psbA (Photosystem II protein D1) in Zea mays

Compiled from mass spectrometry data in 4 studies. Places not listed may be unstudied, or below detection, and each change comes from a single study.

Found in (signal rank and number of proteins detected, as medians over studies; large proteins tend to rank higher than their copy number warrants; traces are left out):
  leaf | rank 26 of 1200 (1 study)
  leaf (Zea mays with Bipolaris maydis) | rank 350 of 680 (1 study)

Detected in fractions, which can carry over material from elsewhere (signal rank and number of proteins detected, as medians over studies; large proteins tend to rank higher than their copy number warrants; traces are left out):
  leaf, depleted of abundant proteins | rank 520 of 2100 (1 study)

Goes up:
  live vs autoclaved Andropogon inoculum, both under drought, in roots of greenhouse-grown maize plants inoculated with Andropogon virginicus soil rhizobiota: quantified only in drought, live (n=3)

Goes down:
  live vs autoclaved Andropogon inoculum, both under ambient moisture, in roots of greenhouse-grown maize plants inoculated with Andropogon virginicus soil rhizobiota: quantified only in ambient, sterilized (n=3)